# Gallus gallus Transmembrane 9 superfamily member (TM9SF2L) [Q5ZLM5]

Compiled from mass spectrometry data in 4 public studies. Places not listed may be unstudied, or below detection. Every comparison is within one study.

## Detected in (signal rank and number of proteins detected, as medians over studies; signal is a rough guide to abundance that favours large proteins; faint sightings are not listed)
* brain | #1700 of 6300 (1 study)
* chondrogenic micromass culture | #3500 of 5900 (1 study)
* midbrain | #3700 of 5800 (1 study)

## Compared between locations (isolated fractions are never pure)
* migrasomes (collagen) vs cell body, in Gallus gallus embryo cells: 4.2x higher (n=3)
* migrasomes (trypsin) vs cell body, in Gallus gallus embryo cells: 3.1x higher (n=2)